# Chlamydomonas reinhardtii CHLRE_13g587050v5 – Eukaryotic release factor 1

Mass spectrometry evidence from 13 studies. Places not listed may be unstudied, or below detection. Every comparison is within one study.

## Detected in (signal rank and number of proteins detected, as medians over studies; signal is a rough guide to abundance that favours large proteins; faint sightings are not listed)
  cultured cells — rank 790 of 2600 (11 studies, middle half 640 to 940)

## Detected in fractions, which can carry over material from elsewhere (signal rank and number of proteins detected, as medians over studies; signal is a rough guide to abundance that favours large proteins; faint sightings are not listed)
  cultured cells, membranes — rank 390 of 1800 (1 study)
  cultured cells, thylakoids — rank 650 of 2200 (1 study)

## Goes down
  very low CO2 (24 h) vs high CO2, in wild type, in Chlamydomonas reinhardtii CC-4349 cells grown photoautotrophically: 1.6× (n=6)